Title: APZ42_020216 Clathrin light chain, Daphnia magna [A0A162CEI2]

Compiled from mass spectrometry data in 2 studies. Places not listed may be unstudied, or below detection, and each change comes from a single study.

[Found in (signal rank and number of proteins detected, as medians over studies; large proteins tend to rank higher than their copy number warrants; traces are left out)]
• whole body; #1000 of 4400 (1 study)
• gut; #1100 of 5000 (1 study)
• whole organism; #1100 of 2300 (1 study)